Title: Tspan18 (Tetraspanin-18), Mus musculus

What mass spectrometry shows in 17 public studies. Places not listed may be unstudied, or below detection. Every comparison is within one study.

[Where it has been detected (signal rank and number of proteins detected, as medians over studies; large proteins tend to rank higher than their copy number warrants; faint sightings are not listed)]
  hippocampal neurons | rank 2300 of 7300 (2 studies, 1500 to 3200)
  cultured hippocampal neurons | rank 2100 of 4400 (1 study)
  lung | rank 2900 of 7900 (5 studies, 1500 to 4600)
  brown adipose tissue | rank 2700 of 6000 (4 studies, 2100 to 3500)
  primary neurons | rank 4600 of 9200 (1 study)
  brain | rank 4500 of 7200 (2 studies, 4200 to 4700)
  subcutaneous adipose tissue | rank 5500 of 8700 (1 study)
  visceral adipose tissue | rank 5500 of 8700 (1 study)
  thalamus | rank 5500 of 8800 (1 study)

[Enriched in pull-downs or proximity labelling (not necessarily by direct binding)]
  streptavidin pull-downs of V5-FZD4-BioID from mouse bEnd.3 brain endothelial cells vs streptavidin pull-downs of GFP-BioID from mouse bEnd.3 brain endothelial cells | FZD4-BioID pull-down vs GFP-BioID pull-down | quantified only in FZD4 bait (n=2)